**SAUSA300_1975 Uncharacterized leukocidin-like protein 2, Staphylococcus aureus**

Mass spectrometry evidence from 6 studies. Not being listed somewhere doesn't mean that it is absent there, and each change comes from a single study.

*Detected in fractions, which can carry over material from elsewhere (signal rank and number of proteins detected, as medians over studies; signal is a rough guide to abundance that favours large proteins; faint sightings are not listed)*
- cultured cells, culture medium	#26 of 950 (2 studies, 9 to 44)

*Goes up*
- 6 h vs 3 h of growth [cells of Staphylococcus aureus USA300 LAC grown in TSB]: 2.3x (n=4)
- 16 h vs 3 h of growth [cells of Staphylococcus aureus USA300 LAC grown in TSB]: 2.9x (n=4)
- 6 h vs 3 h of growth [secreted proteins from Staphylococcus aureus USA300 LAC cultures grown in TSB]: 4.4x (n=4)
- 16 h vs 3 h of growth [secreted proteins from Staphylococcus aureus USA300 LAC cultures grown in TSB]: 2.4x (n=4)
- cefazolin (16 µg/mL) vs untreated [Staphylococcus aureus USA300 JE2 cultures in BHI broth]: 3.3x (n=3)
- growth in milk vs growth on bovine serum [Staphylococcus aureus JE2 (MRSA) cultures grown on agar]: 13x (n=5)

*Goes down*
- 500 µM 2,2-dipyridyl (6 h) vs untreated [Staphylococcus aureus USA300 LAC wild-type cells grown in TSB]: 1.9x (n=3)
- 6 µM L15 (5 h) vs DMSO [Staphylococcus aureus USA300 Lac (JE2) cells]: 1.5x (n=4)
- growth on bovine serum vs growth on BHI [Staphylococcus aureus JE2 (MRSA) cultures grown on agar]: 23x (n=5)
- growth in milk vs growth on BHI [Staphylococcus aureus JE2 (MRSA) cultures grown on agar]: 2x (n=5)